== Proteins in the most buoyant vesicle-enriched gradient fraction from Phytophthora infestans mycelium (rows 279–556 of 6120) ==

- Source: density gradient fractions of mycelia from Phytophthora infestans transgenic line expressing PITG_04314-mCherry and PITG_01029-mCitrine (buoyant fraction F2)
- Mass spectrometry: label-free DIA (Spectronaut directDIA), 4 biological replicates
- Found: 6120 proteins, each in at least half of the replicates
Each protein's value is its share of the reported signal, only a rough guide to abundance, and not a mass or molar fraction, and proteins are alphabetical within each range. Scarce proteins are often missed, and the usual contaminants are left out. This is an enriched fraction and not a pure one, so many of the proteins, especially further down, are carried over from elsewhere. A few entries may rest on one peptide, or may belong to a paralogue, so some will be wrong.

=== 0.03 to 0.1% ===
PITG_00146 (glucose-6-phosphate 1-dehydrogenase) [transcript=PITG_00146-t26_1]; PITG_00156 (beta-tubulin) [transcript=PITG_00156-t26_1]; PITG_00179 (40S ribosomal protein S12, putative) [transcript=PITG_00179-t26_1]; PITG_00213 (hypothetical protein) [transcript=PITG_00213-t26_1]; PITG_00229 (26S protease regulatory subunit S10B) [transcript=PITG_00229-t26_1]; PITG_00263 (conserved hypothetical protein) [transcript=PITG_00263-t26_1]; PITG_00266 (40S ribosomal protein S10) [transcript=PITG_00266-t26_1]; PITG_00380 (sphingosine-1-phosphate lyase, putative) [transcript=PITG_00380-t26_1]; PITG_00431 (calcineurin-like phosphoesterase, putative) [transcript=PITG_00431-t26_1].
PITG_00492 (cytochrome c peroxidase, mitochondrial precursor) [transcript=PITG_00492-t26_1]; PITG_00631 (conserved hypothetical protein) [transcript=PITG_00631-t26_1]; PITG_00682 (carbonic anhydrase, putative) [transcript=PITG_00682-t26_1]; PITG_00697 (conserved hypothetical protein) [transcript=PITG_00697-t26_1]; PITG_00839 (conserved hypothetical protein) [transcript=PITG_00839-t26_1]; PITG_00841 (conserved hypothetical protein) [transcript=PITG_00841-t26_1]; PITG_00850 (thioredoxin-dependent peroxide reductase, putative) [transcript=PITG_00850-t26_1]; PITG_00986 (peroxiredoxin-4) [transcript=PITG_00986-t26_1]; PITG_01042 (60S ribosomal protein L22, putative) [transcript=PITG_01042-t26_1].
PITG_01128 (putative fatty-acid-CoA ligase, putative) [transcript=PITG_01128-t26_1]; PITG_01255 (eukaryotic translation initiation factor 5, putative) [transcript=PITG_01255-t26_1]; PITG_01260 (S-phase kinase-associated protein 1A) [transcript=PITG_01260-t26_1]; PITG_01365 (protein kinase, putative) [transcript=PITG_01365-t26_1]; PITG_01447 (serine protease family S10, putative) [transcript=PITG_01447-t26_1]; PITG_01599 (coronin-like protein, putative) [transcript=PITG_01599-t26_1]; PITG_01604 (serine palmitoyltransferase, putative) [transcript=PITG_01604-t26_1]; PITG_01626 (Drug/Metabolite Transporter (DMT) Superfamily) [transcript=PITG_01626-t26_1]; PITG_01762 (glycyl-tRNA synthetase) [transcript=PITG_01762-t26_1].
PITG_01797 (26S protease regulatory subunit 6A-A) [transcript=PITG_01797-t26_1]; PITG_01833 (60S ribosomal protein L13, putative) [transcript=PITG_01833-t26_1]; PITG_01913 (dihydroorotate dehydrogenase, mitochondrial precursor) [transcript=PITG_01913-t26_1]; PITG_01922 (40S ribosomal protein SA) [transcript=PITG_01922-t26_1]; PITG_02038 (fructose 1,6 bisphosphatase) [transcript=PITG_02038-t26_1]; PITG_02049 (citrate synthase, mitochondrial precursor) [transcript=PITG_02049-t26_1]; PITG_02137 (serine/threonine-protein phosphatase 2A 65 kDa regulatory subunit A, putative) [transcript=PITG_02137-t26_1]; PITG_02186 (FKBP-type peptidyl-prolyl cis-trans isomerase, putative) [transcript=PITG_02186-t26_1]; PITG_02198 (homoserine kinase, putative) [transcript=PITG_02198-t26_1].
PITG_02467 (translocation protein SEC63) [transcript=PITG_02467-t26_1]; PITG_02479 (T-complex protein 1 subunit theta) [transcript=PITG_02479-t26_1]; PITG_02502 (T-complex protein 1 subunit zeta) [transcript=PITG_02502-t26_1]; PITG_02567 (T-complex protein 1 subunit alpha) [transcript=PITG_02567-t26_1]; PITG_02657 (conserved hypothetical protein) [transcript=PITG_02657-t26_1]; PITG_02658 (conserved hypothetical protein) [transcript=PITG_02658-t26_1]; PITG_02787 (conserved hypothetical protein) [transcript=PITG_02787-t26_1]; PITG_03020 (cysteine protease family C01A, putative) [transcript=PITG_03020-t26_1]; PITG_03033 (conserved hypothetical protein) [transcript=PITG_03033-t26_1].
PITG_03081 (26S proteasome non-ATPase regulatory subunit 2) [transcript=PITG_03081-t26_1]; PITG_03112 (importin-like protein) [transcript=PITG_03112-t26_1]; PITG_03148 (Rab7 family GTPase, putative) [transcript=PITG_03148-t26_1]; PITG_03239 (60S ribosomal protein L27) [transcript=PITG_03239-t26_1]; PITG_03252 (alpha-soluble NSF attachment protein, putative) [transcript=PITG_03252-t26_1]; PITG_03342 (sorting and assembly machinery component 50) [transcript=PITG_03342-t26_1]; PITG_03376 (endomembrane protein 70-like protein, putative) [transcript=PITG_03376-t26_1]; PITG_03552 (histone H4) [transcript=PITG_03552-t26_1]; PITG_03598 (6-phosphofructokinase, putative) [transcript=PITG_03598-t26_1].
PITG_03632 (H - or Na -translocating F-type, V-type and A-type ATPase (F-ATPase) Superfamily) [transcript=PITG_03632-t26_1]; PITG_03644 (Rab8 family GTPase, putative) [transcript=PITG_03644-t26_1]; PITG_03719 (voltage-gated potassium channel subunit beta, putative) [transcript=PITG_03719-t26_1]; PITG_03804 (myosin-like protein) [transcript=PITG_03804-t26_1]; PITG_03916 (ribosomal protein L28, putative) [transcript=PITG_03916-t26_1]; PITG_04010 (APS kinase/ATP sulfurlyase/pyrophosphatase fusion protein) [transcript=PITG_04010-t26_1]; PITG_04398 (Amino Acid/Auxin Permease (AAAP) Family) [transcript=PITG_04398-t26_1]; PITG_04658 (methylcrotonoyl-CoA carboxylase subunit alpha, putative) [transcript=PITG_04658-t26_1]; PITG_05112 (protein kinase, putative) [transcript=PITG_05112-t26_1].
PITG_05115 (HECT E3 ubiquitin ligase, putative) [transcript=PITG_05115-t26_1]; PITG_05117 (glycine amidinotransferase, mitochondrial precursor) [transcript=PITG_05117-t26_1]; PITG_05240 (casein kinase, putative) [transcript=PITG_05240-t26_1]; PITG_05264 (10 kDa chaperonin) [transcript=PITG_05264-t26_1]; PITG_05360 (conserved hypothetical protein) [transcript=PITG_05360-t26_1]; PITG_05374 (argininosuccinate synthase) [transcript=PITG_05374-t26_1]; PITG_05537 (copper-transporting ATPase, putative) [transcript=PITG_05537-t26_1]; PITG_05551 (ribose-phosphate pyrophosphokinase, putative) [transcript=PITG_05551-t26_1]; PITG_05561 (conserved hypothetical protein) [transcript=PITG_05561-t26_1].
PITG_05582 (glutathione S-transferase, putative) [transcript=PITG_05582-t26_1]; PITG_05583 (glutathione S-transferase, putative) [transcript=PITG_05583-t26_1]; PITG_06016 (glucokinase, putative) [transcript=PITG_06016-t26_1]; PITG_06108 (dihydrolipoyllysine-residue acetyltransferase component of pyruvate dehydrogenase complex, putative) [transcript=PITG_06108-t26_1]; PITG_06205 (ATP-binding Cassette (ABC) Superfamily) [transcript=PITG_06205-t26_1]; PITG_06263 (H/ACA ribonucleoprotein complex subunit 4) [transcript=PITG_06263-t26_1]; PITG_06322 (myosin-like protein) [transcript=PITG_06322-t26_1]; PITG_06423 (conserved hypothetical protein) [transcript=PITG_06423-t26_1]; PITG_06430 (conserved hypothetical protein) [transcript=PITG_06430-t26_1].
PITG_06482 (eukaryotic translation initiation factor 3 subunit, putative) [transcript=PITG_06482-t26_1]; PITG_06604 (fumarate hydratase, mitochondrial precursor) [transcript=PITG_06604-t26_1]; PITG_06647 (conserved hypothetical protein) [transcript=PITG_06647-t26_1]; PITG_06649 (adenylyl cyclase-associated protein, putative) [transcript=PITG_06649-t26_1]; PITG_06657 (thioredoxin-like protein) [transcript=PITG_06657-t26_1]; PITG_06662 (conserved hypothetical protein) [transcript=PITG_06662-t26_1]; PITG_06741 (conserved hypothetical protein) [transcript=PITG_06741-t26_1]; PITG_07024 (inosine-5'-monophosphate dehydrogenase 2) [transcript=PITG_07024-t26_1]; PITG_07046 (major vault protein) [transcript=PITG_07046-t26_1].
PITG_07162 (sideroflexin-1-like protein) [transcript=PITG_07162-t26_1]; PITG_07164 (serine protease family S10, putative) [transcript=PITG_07164-t26_1]; PITG_07201 (UDP-glucose:glycoprotein glucosyltransferase, putative) [transcript=PITG_07201-t26_1]; PITG_07249 (conserved hypothetical protein) [transcript=PITG_07249-t26_1]; PITG_07286 (phosphatidylinositol kinase) [transcript=PITG_07286-t26_1]; PITG_07341 (conserved hypothetical protein) [transcript=PITG_07341-t26_1]; PITG_07405 (pyruvate kinase, putative) [transcript=PITG_07405-t26_1]; PITG_07860 (NADH ubiquinone oxidoreductase subunit, putative) [transcript=PITG_07860-t26_1]; PITG_07967 (protein kinase, putative) [transcript=PITG_07967-t26_1].
PITG_07972 (conserved hypothetical protein) [transcript=PITG_07972-t26_1]; PITG_08018 (conserved hypothetical protein) [transcript=PITG_08018-t26_1]; PITG_08044 (conserved hypothetical protein) [transcript=PITG_08044-t26_1]; PITG_08301 (conserved hypothetical protein) [transcript=PITG_08301-t26_1]; PITG_08332 (conserved hypothetical protein) [transcript=PITG_08332-t26_1]; PITG_08346 (carbohydrate-binding protein, putative) [transcript=PITG_08346-t26_1]; PITG_08491 (12-oxophytodienoate reductase, putative) [transcript=PITG_08491-t26_1]; PITG_08565 (conserved hypothetical protein) [transcript=PITG_08565-t26_1]; PITG_08579 (isoleucyl-tRNA synthetase) [transcript=PITG_08579-t26_1].
PITG_08846 (mannitol dehydrogenase, putative) [transcript=PITG_08846-t26_1]; PITG_08881 (succinyl-CoA ligase beta-chain, mitochondrial precursor) [transcript=PITG_08881-t26_1]; PITG_09193 (aquaporin, putative) [transcript=PITG_09193-t26_1]; PITG_09304 (conserved hypothetical protein) [transcript=PITG_09304-t26_1]; PITG_09432 (nucleolar protein NOP5) [transcript=PITG_09432-t26_1]; PITG_09438 (conserved hypothetical protein) [transcript=PITG_09438-t26_1]; PITG_09451 (conserved hypothetical protein) [transcript=PITG_09451-t26_1]; PITG_09472 (conserved hypothetical protein) [transcript=PITG_09472-t26_1]; PITG_09540 (60S ribosomal protein L19-1) [transcript=PITG_09540-t26_1].
PITG_09556 (guanine nucleotide-binding protein subunit beta-2-like protein) [transcript=PITG_09556-t26_1]; PITG_09796 (V-type proton ATPase subunit E, putative) [transcript=PITG_09796-t26_1]; PITG_09846 (prolyl-tRNA synthetase, putative) [transcript=PITG_09846-t26_1]; PITG_09963 (cellulose synthase catalytic subunit, putative) [transcript=PITG_09963-t26_1]; PITG_09964 (cellulose synthase 2) [transcript=PITG_09964-t26_1]; PITG_10169 (26S protease regulatory subunit 7) [transcript=PITG_10169-t26_1]; PITG_10185 (conserved hypothetical protein) [transcript=PITG_10185-t26_1]; PITG_10207 (Mitochondrial Carrier (MC) Family) [transcript=PITG_10207-t26_1]; PITG_10263 (60S ribosomal protein L37a, putative) [transcript=PITG_10263-t26_1].
PITG_10324 (atlastin-like protein) [transcript=PITG_10324-t26_1]; PITG_10454 (carbamoyl-phosphate synthase) [transcript=PITG_10454-t26_1]; PITG_10674 (CorA Metal Ion Transporter (MIT) Family) [transcript=PITG_10674-t26_1]; PITG_10707 (PpiC-type peptidyl-prolyl cis-trans isomerase, putative) [transcript=PITG_10707-t26_1]; PITG_10827 (nuclease, putative) [transcript=PITG_10827-t26_1]; PITG_10878 (conserved hypothetical protein) [transcript=PITG_10878-t26_1]; PITG_10951 (succinate dehydrogenase iron-sulfur protein, mitochondrial precursor) [transcript=PITG_10951-t26_1]; PITG_11060 (conserved hypothetical protein) [transcript=PITG_11060-t26_1]; PITG_11110 (eukaryotic translation initiation factor 2 subunit 3) [transcript=PITG_11110-t26_1].
PITG_11116 (NAD-specific glutamate dehydrogenase, putative) [transcript=PITG_11116-t26_1]; PITG_11329 (Annexin (Annexin) Family) [transcript=PITG_11329-t26_1]; PITG_11457 (phosphoribosylformylglycinamidine synthase) [transcript=PITG_11457-t26_1]; PITG_11690 (conserved hypothetical protein) [transcript=PITG_11690-t26_1]; PITG_11712 (neutral alpha-glucosidase, putative) [transcript=PITG_11712-t26_1]; PITG_11726 (ras family GTPase, putative) [transcript=PITG_11726-t26_1]; PITG_11755 (putative GPI-anchored serine-threonine rich hypothetical protein) [transcript=PITG_11755-t26_1]; PITG_11852 (C2 domain-containing protein, putative) [transcript=PITG_11852-t26_1]; PITG_12151 (aspartyl-tRNA synthetase, putative) [transcript=PITG_12151-t26_1].
PITG_12158 (Annexin (Annexin) Family) [transcript=PITG_12158-t26_1]; PITG_12327 (conserved hypothetical protein) [transcript=PITG_12327-t26_1]; PITG_12427 (conserved hypothetical protein) [transcript=PITG_12427-t26_1]; PITG_12504 (Mitochondrial Carrier (MC) Family) [transcript=PITG_12504-t26_1]; PITG_12517 (CAAX prenyl protease 1) [transcript=PITG_12517-t26_1]; PITG_12526 (conserved hypothetical protein) [transcript=PITG_12526-t26_1]; PITG_12684 [transcript=PITG_12684-t26_1]; PITG_12725 (cysteine synthase) [transcript=PITG_12725-t26_1]; PITG_12727 (cysteine synthase) [transcript=PITG_12727-t26_1].
PITG_12864 (asparaginyl-tRNA synthetase) [transcript=PITG_12864-t26_1]; PITG_12882 (electron transfer flavoprotein subunit alpha, mitochondrial precursor) [transcript=PITG_12882-t26_1]; PITG_12961 (alanyl-tRNA synthetase, mitochondrial precursor) [transcript=PITG_12961-t26_1]; PITG_13014 (proliferation-associated protein, metalloprotease family M24X, putative) [transcript=PITG_13014-t26_1]; PITG_13237 (alpha-actinin-1, putative) [transcript=PITG_13237-t26_1]; PITG_13387 (conserved hypothetical protein) [transcript=PITG_13387-t26_1]; PITG_13407 (serine protease family S33, putative) [transcript=PITG_13407-t26_1]; PITG_13661 (conserved hypothetical protein) [transcript=PITG_13661-t26_1]; PITG_13676 (conserved hypothetical protein) [transcript=PITG_13676-t26_1].
PITG_13681 (40S ribosomal protein S26, putative) [transcript=PITG_13681-t26_1]; PITG_13683 (NADH dehydrogenase flavoprotein 2, mitochondrial precursor) [transcript=PITG_13683-t26_1]; PITG_13749 (2,3-bisphosphoglycerate-dependent phosphoglycerate mutase) [transcript=PITG_13749-t26_1]; PITG_13761 (protoplast secreted protein 2 precursor) [transcript=PITG_13761-t26_1]; PITG_14110 (endoplasmic reticulum-Golgi intermediate compartment protein, putative) [transcript=PITG_14110-t26_1]; PITG_14141 (1,3-beta-glucanosyltransferase, putative) [transcript=PITG_14141-t26_1]; PITG_14456 (glutamyl-tRNA synthetase, putative) [transcript=PITG_14456-t26_1]; PITG_14612 (NADH dehydrogenase iron-sulfur protein 8, mitochondrial precursor) [transcript=PITG_14612-t26_1]; PITG_14721 (12-oxophytodienoate reductase, putative) [transcript=PITG_14721-t26_1].
PITG_14818 (guanylate-binding protein, putative) [transcript=PITG_14818-t26_1]; PITG_15149 (conserved hypothetical protein) [transcript=PITG_15149-t26_1]; PITG_15449 (branched-chain-amino-acid aminotransferase) [transcript=PITG_15449-t26_1]; PITG_15466 (serine protease family S33, putative) [transcript=PITG_15466-t26_1]; PITG_15525 (Rab21/Rab5 family GTPase, putative) [transcript=PITG_15525-t26_1]; PITG_15626 (superoxide dismutase 2) [transcript=PITG_15626-t26_1]; PITG_15697 (60S ribosomal protein L11, putative) [transcript=PITG_15697-t26_1]; PITG_15850 (glycine dehydrogenase, mitochondrial precursor) [transcript=PITG_15850-t26_1]; PITG_15866 (conserved hypothetical protein) [transcript=PITG_15866-t26_1].
PITG_15873 (NADH-cytochrome b5 reductase) [transcript=PITG_15873-t26_1]; PITG_16008 (40S ribosomal protein S27-like protein) [transcript=PITG_16008-t26_1]; PITG_16047 (triosephosphate isomerase/glyceraldehyde-3-phosphate dehydrogenase, putative) [transcript=PITG_16047-t26_1]; PITG_16058 (conserved hypothetical protein) [transcript=PITG_16058-t26_1]; PITG_16366 (conserved hypothetical protein) [transcript=PITG_16366-t26_1]; PITG_16670 (conserved hypothetical protein) [transcript=PITG_16670-t26_1]; PITG_16757 (40S ribosomal protein S15a) [transcript=PITG_16757-t26_1]; PITG_17034 (Annexin (Annexin) Family) [transcript=PITG_17034-t26_1]; PITG_17035 (conserved hypothetical protein) [transcript=PITG_17035-t26_1].
PITG_17045 (mannitol dehydrogenase, putative) [transcript=PITG_17045-t26_1]; PITG_17049 (ATP-binding Cassette (ABC) Superfamily) [transcript=PITG_17049-t26_1]; PITG_17093 (60S ribosomal protein L24, putative) [transcript=PITG_17093-t26_1]; PITG_17123 (T-complex protein 1 subunit gamma) [transcript=PITG_17123-t26_1]; PITG_17133 (6,7-dimethyl-8-ribityllumazine synthase) [transcript=PITG_17133-t26_1]; PITG_17257 (carbohydrate esterase, putative) [transcript=PITG_17257-t26_1]; PITG_17262 (ethanolamine-phosphate cytidylyltransferase, putative) [transcript=PITG_17262-t26_1]; PITG_17445 (glycerol kinase 1) [transcript=PITG_17445-t26_1]; PITG_17503 (conserved hypothetical protein) [transcript=PITG_17503-t26_1].
PITG_17549 (myosin-like protein) [transcript=PITG_17549-t26_1]; PITG_17637 (Type II (General) Secretory Pathway (IISP) Family) [transcript=PITG_17637-t26_1]; PITG_18305 (conserved hypothetical protein) [transcript=PITG_18305-t26_1]; PITG_18311 (glutathione peroxidase 1) [transcript=PITG_18311-t26_1]; PITG_18312 (conserved hypothetical protein) [transcript=PITG_18312-t26_1]; PITG_18392 (T-complex protein 1 subunit beta) [transcript=PITG_18392-t26_1]; PITG_18707 (glycerol-3-phosphate O-acyltransferase, putative) [transcript=PITG_18707-t26_1]; PITG_18823 (Crinkler (CRN) family protein) [transcript=PITG_18823-t26_1]; PITG_19023 (NADH-cytochrome b5 reductase, putative) [transcript=PITG_19023-t26_1].
PITG_19063 (hypothetical protein) [transcript=PITG_19063-t26_1]; PITG_19096 (phospho-2-dehydro-3-deoxyheptonate aldolase) [transcript=PITG_19096-t26_1]; PITG_19129 (ATP-dependent RNA helicase eIF4A, putative) [transcript=PITG_19129-t26_1]; PITG_19179 (mitochondrial import receptor subunit TOM70, putative) [transcript=PITG_19179-t26_1]; PITG_19877 (guanylate-binding protein, putative) [transcript=PITG_19877-t26_1]; PITG_20081 (conserved hypothetical protein) [transcript=PITG_20081-t26_1]; PITG_20386 (eukaryotic translation initiation factor 5B) [transcript=PITG_20386-t26_1]; PITG_21182 (apoptosis-inducing factor 1, putative) [transcript=PITG_21182-t26_1]; PITG_21393 (eukaryotic translation initiation factor 3 subunit A, putative) [transcript=PITG_21393-t26_1].
PITG_21395 (CBL-interacting serine/threonine-protein kinase, putative) [transcript=PITG_21395-t26_1]; PITG_21540 (Resistance-Nodulation-Cell Division (RND) Superfamily) [transcript=PITG_21540-t26_1]; PITG_21602 (pro-apoptotic serine protease nma111-like protein) [transcript=PITG_21602-t26_1]; PITG_21827 (Rab11 family GTPase, putative) [transcript=PITG_21827-t26_1]; PITG_22135 (60S ribosomal protein L10a-1) [transcript=PITG_22135-t26_1]; PITG_22200 (conserved hypothetical protein) [transcript=PITG_22200-t26_1]; PITG_22391 (sodium transport ATPase, putative) [transcript=PITG_22391-t26_1]; PITG_22959 (protein kinase, putative) [transcript=PITG_22959-t26_1]; transcript=PITG_01029-mCitrine.
transcript=PITG_04314-mCherry.

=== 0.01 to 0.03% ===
PITG_00132 (phosphoglycerate kinase) [transcript=PITG_00132-t26_1]; PITG_00442 (cytochrome c/c1 heme lyase, putative) [transcript=PITG_00442-t26_1]; PITG_00453 (lipoamide acyltransferase component of branched-chain alpha-keto acid dehydrogenase complex, putative) [transcript=PITG_00453-t26_1]; PITG_00503 (Rab32 family GTPase, putative) [transcript=PITG_00503-t26_1]; PITG_01239 (conserved hypothetical protein) [transcript=PITG_01239-t26_1]; PITG_01398 (beta-glucosidase, putative) [transcript=PITG_01398-t26_1]; PITG_01417 (serine/threonine-protein phosphatase PP2A) [transcript=PITG_01417-t26_1]; PITG_02122 (glucosamine-fructose-6-phosphate aminotransferase) [transcript=PITG_02122-t26_1]; PITG_03555 (importin-like protein) [transcript=PITG_03555-t26_1]; PITG_03856 (peptidyl-prolyl cis-trans isomerase, putative) [transcript=PITG_03856-t26_1]; PITG_05011 (5A endo-1,4-betaglucanase, putative) [transcript=PITG_05011-t26_1]; PITG_05367 (translational activator GCN1, putative) [transcript=PITG_05367-t26_1]; PITG_05373 (alcohol dehydrogenase class-3, putative) [transcript=PITG_05373-t26_1]; PITG_05405 (arginyl-tRNA synthetase, putative) [transcript=PITG_05405-t26_1].
PITG_05462 (aldehyde dehydrogenase family 7 member A1) [transcript=PITG_05462-t26_1]; PITG_05464 (conserved hypothetical protein) [transcript=PITG_05464-t26_1]; PITG_05631 (myosin-like protein) [transcript=PITG_05631-t26_1]; PITG_06015 (glucokinase, putative) [transcript=PITG_06015-t26_1]; PITG_06131 (conserved hypothetical protein) [transcript=PITG_06131-t26_1]; PITG_06358 (callose synthase, putative) [transcript=PITG_06358-t26_1]; PITG_06427 (serine hydroxymethyltransferase, mitochondrial precursor) [transcript=PITG_06427-t26_1]; PITG_06852 (ATP-binding Cassette (ABC) Superfamily) [transcript=PITG_06852-t26_1]; PITG_07278 (protein kinase, putative) [transcript=PITG_07278-t26_1]; PITG_07843 (protein disulfide-isomerase, putative) [transcript=PITG_07843-t26_1]; PITG_09441 (Mitochondrial Protein Translocase (MPT) Family) [transcript=PITG_09441-t26_1]; PITG_09553 (conserved hypothetical protein) [transcript=PITG_09553-t26_1]; PITG_09955 (acyl-CoA dehydrogenase family member 9, mitochondrial precursor) [transcript=PITG_09955-t26_1]; PITG_10142 (conserved hypothetical protein) [transcript=PITG_10142-t26_1].
PITG_10369 (Mitochondrial Protein Translocase (MPT) Family) [transcript=PITG_10369-t26_1]; PITG_10813 (endoplasmic reticulum metallopeptidase, putative) [transcript=PITG_10813-t26_1]; PITG_10916 (eukaryotic translation initiation factor 3, putative) [transcript=PITG_10916-t26_1]; PITG_11071 (conserved hypothetical protein) [transcript=PITG_11071-t26_1]; PITG_11111 (leucyl-tRNA synthetase, cytoplasmic, putative) [transcript=PITG_11111-t26_1]; PITG_11152 (conserved hypothetical protein) [transcript=PITG_11152-t26_1]; PITG_11704 (lectin, putative) [transcript=PITG_11704-t26_1]; PITG_11856 (C2 domain-containing protein, putative) [transcript=PITG_11856-t26_1]; PITG_12049 (conserved hypothetical protein) [transcript=PITG_12049-t26_1]; PITG_12185 (26S protease regulatory subunit 4) [transcript=PITG_12185-t26_1]; PITG_12300 (phosphoribosylglycinamide synthetase, putative) [transcript=PITG_12300-t26_1]; PITG_12483 (eukaryotic translation initiation factor 3, putative) [transcript=PITG_12483-t26_1]; PITG_12948 (conserved hypothetical protein) [transcript=PITG_12948-t26_1]; PITG_13250 (Mitochondrial Protein Translocase (MPT) Family) [transcript=PITG_13250-t26_1].
PITG_13319 (myosin-like protein) [transcript=PITG_13319-t26_1]; PITG_13399 (asparagine synthetase) [transcript=PITG_13399-t26_1]; PITG_13405 (conserved hypothetical protein) [transcript=PITG_13405-t26_1]; PITG_14195 (enolase) [transcript=PITG_14195-t26_1]; PITG_14941 (conserved hypothetical protein) [transcript=PITG_14941-t26_1]; PITG_15661 (GMP reductase 2) [transcript=PITG_15661-t26_1]; PITG_16328 (tyrosyl-tRNA synthetase, putative) [transcript=PITG_16328-t26_1]; PITG_19180 (conserved hypothetical protein) [transcript=PITG_19180-t26_1]; PITG_19213 (mitogen-activated protein kinase, putative) [transcript=PITG_19213-t26_1]; PITG_20994 (conserved hypothetical protein) [transcript=PITG_20994-t26_1].